== Osbpl8 (Oxysterol-binding protein-related protein 8), Mus musculus (entries 1 to 175 of 351) ==

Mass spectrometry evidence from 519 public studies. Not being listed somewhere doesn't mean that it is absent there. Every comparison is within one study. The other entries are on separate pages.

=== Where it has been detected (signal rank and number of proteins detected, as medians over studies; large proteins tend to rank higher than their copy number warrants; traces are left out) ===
• mast cells; no. 120 of 6600 (1 study)
• tendon; no. 72 of 2300 (1 study)
• marginal zone B cells; no. 160 of 4900 (1 study)
• splenic marginal zone B cells; no. 160 of 4900 (1 study)
• N9 microglia; no. 200 of 6300 (1 study)
• IMG microglial cells; no. 280 of 7700 (2 studies, 250 to 310)
• retinal progenitor cells; no. 320 of 4700 (1 study)
• macrophages; no. 370 of 5500 (2 studies)
• bone marrow-derived macrophages; no. 370 of 3600 (13 studies, middle half 320 to 620)
• Hoxb8-derived macrophages; no. 510 of 5100 (2 studies, 390 to 630)
• osteoclasts; no. 420 of 3400 (1 study)
• cultured hippocampal neurons; no. 490 of 4400 (1 study)
• preosteoclasts; no. 660 of 5600 (1 study)
• gonadal white adipocytes; no. 880 of 7600 (1 study)
• hippocampal neurons; no. 910 of 8000 (1 study)
• germinal vesicle oocytes; no. 630 of 3800 (2 studies, 480 to 780)
• hematopoietic progenitor cells; no. 860 of 6600 (1 study)
• J774A.1 cells; no. 890 of 5900 (1 study)
• preMegE bone marrow progenitors; no. 760 of 4200 (1 study)
• thalamus; no. 1200 of 8800 (1 study)
• Hoxb8-FL cells; no. 660 of 2600 (1 study)
• bone marrow-derived macrophages (Mus musculus with Mycobacterium avium); no. 610 of 2100 (1 study)
• NSC-34 cells; no. 1100 of 6300 (1 study)
• Hoxb8 progenitor cells; no. 930 of 4800 (1 study)
• MII oocytes; no. 980 of 5200 (3 studies, 640 to 2400)
• embryo head; no. 1200 of 7400 (1 study)
• oocytes; no. 640 of 2000 (5 studies, 340 to 960)
• RAW264.7 cells; no. 880 of 3800 (6 studies, 480 to 1800)
• immortalized macrophages; no. 840 of 3400 (2 studies, 510 to 1200)
• full-grown oocytes; no. 820 of 3200 (2 studies, 620 to 1000)
• spermatocytes; no. 1200 of 7000 (1 study)
• lymph node T cells; no. 1300 of 7000 (1 study)
• preCFU-E bone marrow progenitors; no. 1000 of 4400 (1 study)
• Y1 cells; no. 930 of 3400 (1 study)
• peritoneal mast cells; no. 1100 of 4700 (1 study)
• primary neurons; no. 1600 of 9200 (1 study)
• cortical neurons; no. 1200 of 5500 (7 studies, 640 to 1800)
• 1-cell embryo; no. 790 of 2000 (2 studies, 740 to 830)
• striatum; no. 1300 of 5400 (8 studies, middle half 1100 to 1900)
• 2-cell embryo; no. 760 of 1800 (2 studies, 730 to 780)
• Hoxb8-derived neutrophils; no. 1100 of 3900 (1 study)
• monocytic MDSCs; no. 780 of 1900 (1 study)
• spinal cord macrophages; no. 1700 of 8400 (1 study)
• spleen B cells; no. 1400 of 5900 (2 studies, 1000 to 1800)
• lineage-negative bone marrow cells; no. 1200 of 4000 (1 study)
• BV-2 cells; no. 1500 of 6000 (5 studies, 630 to 2100)
• mini-oocytes; no. 1500 of 6000 (1 study)
• RAW264.7 cells (Mus musculus with Streptococcus suis); no. 1000 of 2800 (1 study)
• cortical thymic epithelial cells; no. 1100 of 2900 (1 study)
• spinal cord stem cell cultures; no. 1400 of 4900 (1 study)
• 4-cell embryo; no. 890 of 2000 (3 studies, 700 to 2700)
• cortical astrocytes; no. 1600 of 6500 (1 study)
• BMA3.1A7 cells; no. 1500 of 5500 (1 study)
• bone marrow-derived dendritic cells; no. 1100 of 2900 (2 studies, 870 to 1300)
• nucleus pulposus; no. 1300 of 4300 (1 study)
• forebrain; no. 1800 of 7600 (1 study)
• Th17 cells; no. 1400 of 4600 (2 studies, 700 to 2000)
• liver endothelial cells; no. 1300 of 4100 (1 study)
• kidney; no. 1400 of 5100 (26 studies, middle half 1100 to 2000)
• cerebral microvessels; no. 970 of 2300 (1 study)
• bone marrow-derived dendritic cells (Mus musculus with Murine coronavirus); no. 1000 of 2600 (1 study)
• B cells; no. 1600 of 6000 (3 studies, 950 to 2100)
• metaphase II oocytes; no. 850 of 1600 (1 study)
• cardiac outflow tract; no. 1700 of 6200 (1 study)
• glomerulus; no. 1400 of 4200 (3 studies, 1300 to 3000)
• thymus; no. 1900 of 7800 (3 studies, 1400 to 3100)
• Neuro-2a cells; no. 1800 of 6900 (3 studies, 1300 to 2300)
• mixed forebrain culture; no. 1300 of 3300 (1 study)
• cytotoxic T cells; no. 1800 of 6600 (5 studies, 1600 to 2200)
• immortalized bone marrow-derived macrophages; no. 1500 of 4400 (5 studies, 660 to 2100)
• activated splenocytes; no. 1600 of 5000 (1 study)
• forebrain excitatory neurons; no. 1500 of 4700 (1 study)
• T cells; no. 1800 of 6100 (3 studies, 1200 to 2000)
• nucleus accumbens; no. 1400 of 3600 (2 studies, 980 to 1800)
• natural killer cells; no. 1500 of 4600 (1 study)
• glomeruli; no. 2200 of 9700 (1 study)
• blastocyst; no. 1500 of 4200 (3 studies, 1200 to 3900)
• alveolar macrophages; no. 1500 of 4000 (1 study)
• late 2-cell embryo; no. 1700 of 5200 (2 studies, 820 to 2500)
• prefrontal cortex; no. 1700 of 5600 (4 studies, 1400 to 3000)
• frontal cortex; no. 1700 of 5400 (2 studies, 1700 to 1800)
• lung fibroblasts; no. 2000 of 7100 (1 study)
• muscle; no. 1400 of 3500 (1 study)
• cultured microglia; no. 2000 of 7000 (1 study)
• late 1-cell embryo; no. 1700 of 5200 (2 studies, 930 to 2500)
• visceral adipose tissue; no. 2300 of 8700 (1 study)
• blood progenitor cells; no. 2300 of 8300 (1 study)
• brain endothelial cells; no. 1900 of 5500 (3 studies, 1700 to 2100)
• oocytes and preimplantation embryos; no. 1300 of 2600 (1 study)
• naive CD4+ T cells; no. 1600 of 3800 (3 studies, 1500 to 1600)
• hepatocytes; no. 2100 of 6600 (3 studies, 1800 to 2400)
• cardiomyocytes; no. 2000 of 5800 (2 studies, 1600 to 2300)
• AML cells; no. 1900 of 5600 (1 study)
• brain; no. 1900 of 5400 (39 studies, middle half 1200 to 2300)
• lung neutrophils; no. 1700 of 4000 (2 studies, 1100 to 2200)
• corpus callosum; no. 1900 of 5100 (2 studies, 1300 to 2500)
• round spermatids; no. 2100 of 6100 (2 studies, 1800 to 2300)
• bone marrow pro/pre-B cells; no. 1700 of 4200 (1 study)
• CD8+ T cells; no. 2200 of 6700 (13 studies, middle half 1200 to 2800)
• blood myeloid cells; no. 2100 of 6000 (1 study)
• 8-cell embryo; no. 1300 of 2400 (3 studies, 910 to 3200)
• activated B cells; no. 2400 of 7800 (2 studies, 2300 to 2500)
• cortex; no. 1600 of 3400 (2 studies, 1400 to 1800)
• bEnd.3 cells; no. 2000 of 5300 (2 studies, 1700 to 2300)
• circle of Willis; no. 1700 of 4000 (1 study)
• heart left ventricle; no. 1800 of 3900 (4 studies, 1200 to 2600)
• olfactory bulb; no. 1700 of 3600 (3 studies, 1600 to 2500)
• synovial fluid cells; no. 1600 of 3100 (1 study)
• reticulocytes; no. 1300 of 2000 (1 study)
• retina; no. 1900 of 4800 (5 studies, 920 to 3300)
• cerebellum; no. 2100 of 5700 (8 studies, middle half 1700 to 2500)
• hippocampus; no. 2000 of 4800 (31 studies, middle half 1800 to 2300)
• diaphragm; no. 2200 of 6100 (1 study)
• kidney tubules; no. 2200 of 6100 (2 studies, 2100 to 2300)
• activated CD4+ T cells; no. 1900 of 4600 (2 studies, 1600 to 2300)
• calvaria; no. 1900 of 4600 (1 study)
• neocortex; no. 2100 of 5100 (1 study)
• dorsal root ganglion macrophages; no. 1300 of 1900 (1 study)
• bone marrow; no. 2000 of 4400 (4 studies, 1500 to 2400)
• fetal liver HSPCs; no. 1800 of 3800 (1 study)
• spleen; no. 2400 of 6300 (12 studies, middle half 2000 to 2800)
• liver sinusoidal endothelial cells; no. 2400 of 6500 (1 study)
• pelvis; no. 2300 of 6100 (1 study)
• subcutaneous adipose tissue; no. 2800 of 8700 (1 study)
• bone marrow neutrophils; no. 1900 of 4000 (3 studies, 1500 to 2300)
• pulmonary artery smooth muscle cells; no. 1400 of 2200 (1 study)
• Th2 cells; no. 2600 of 7200 (2 studies, 1300 to 3900)
• leukemia stem cells; no. 2400 of 6100 (2 studies, 2200 to 2500)
• femur; no. 2400 of 6200 (1 study)
• embryonic cerebral cortex; no. 2400 of 6200 (2 studies, 2200 to 2600)
• pancreatic islets; no. 2400 of 5900 (5 studies, 940 to 2900)
• cerebral cortex; no. 2100 of 4800 (14 studies, middle half 1500 to 2400)
• forearm bone; no. 2500 of 6400 (1 study)
• hypothalamus; no. 2500 of 6300 (5 studies, 2000 to 3500)
• C2C12 cells; no. 2700 of 7200 (1 study)
• primary hepatocytes; no. 2200 of 4900 (2 studies, 2000 to 2500)
• lung tumor; no. 2300 of 5000 (2 studies)
• Ba/F3 cells; no. 2300 of 5300 (2 studies, 1100 to 3600)
• γδT17 cells; no. 2500 of 6100 (1 study)
• cortical cultures (Mus musculus with Human alphaherpesvirus 1); no. 2100 of 4100 (1 study)
• spinal cord neural stem cells; no. 2400 of 5400 (1 study)
• hepatoma cells; no. 3100 of 8600 (1 study)
• splenic red pulp macrophages; no. 2700 of 6400 (1 study)
• epididymal white adipose tissue; no. 2600 of 6200 (3 studies, 2500 to 3000)
• pancreas; no. 2900 of 7400 (2 studies, 2700 to 3100)
• testis; no. 2700 of 6600 (6 studies, 1600 to 3000)
• cortical cultures; no. 2200 of 4200 (1 study)
• NIH-3T3 cells; no. 2600 of 5800 (4 studies, 1300 to 4200)
• fibroblasts; no. 2700 of 6400 (2 studies, 2300 to 3100)
• podocytes; no. 2500 of 5500 (2 studies, 2300 to 2800)
• spermatogonia; no. 2900 of 7300 (1 study)
• liver; no. 2600 of 5700 (56 studies, middle half 2100 to 3100)
• granulosa cells; no. 2000 of 3200 (1 study)
• colon epithelial cells; no. 2700 of 6200 (2 studies, 2700 to 2800)
• lung; no. 2700 of 6000 (16 studies, middle half 1900 to 3600)
• glomerular endothelial cells; no. 2200 of 4000 (1 study)
• heart; no. 2200 of 4000 (18 studies, middle half 1600 to 2500)
• bone marrow monocytes; no. 2200 of 4100 (1 study)
• mesangial cells; no. 2100 of 3500 (1 study)
• dentate gyrus; no. 2500 of 4700 (1 study)
• gastric epithelial cells; no. 2400 of 4400 (1 study)
• subcutaneous white adipose tissue; no. 3000 of 7100 (2 studies, 2700 to 3400)
• naive CD8+ T cells; no. 2500 of 4700 (2 studies, 1600 to 3300)
• colon epithelium (Mus musculus with Citrobacter rodentium); no. 2900 of 6300 (1 study)
• bone marrow inflammatory monocytes; no. 3000 of 6700 (1 study)
• CD4+ T cells; no. 3100 of 7100 (6 studies, 1200 to 3900)
• MH22a cells; no. 3000 of 6300 (1 study)
• mIMCD-3 cells; no. 2500 of 4700 (1 study)
• neural retina; no. 3000 of 6200 (2 studies, 2800 to 3100)
• embryonic stem cells; no. 2900 of 5700 (13 studies, middle half 2700 to 3400)
• kidney glomerulus; no. 3600 of 8800 (1 study)
• liver-recruited macrophages; no. 2600 of 4600 (1 study)
• dorsal root ganglion; no. 3400 of 7900 (3 studies, 1400 to 3500)
• cortico-hippocampal neurons; no. 2400 of 3800 (1 study)
• right ventricle; no. 2800 of 5000 (2 studies, 2700 to 2800)